Title: BT_0674 – Carboxynorspermidine/carboxyspermidine decarboxylase (EC 4.1.1.96), Bacteroides thetaiotaomicron [Q8A9Z1]

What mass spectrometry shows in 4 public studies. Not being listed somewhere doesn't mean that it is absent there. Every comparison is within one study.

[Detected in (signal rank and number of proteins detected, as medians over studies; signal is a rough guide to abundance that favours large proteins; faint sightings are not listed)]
- cultured cells	no. 1100 of 1900 (4 studies, 640 to 1400)
- cultured cells (Bacteroides thetaiotaomicron with Agathobacter rectalis)	no. 1400 of 2000 (1 study)

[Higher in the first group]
- BT1221 (G6PDH) deletion vs wild type — whole cells of Bacteroides thetaiotaomicron VPI-5482 — 1.5× (n=6)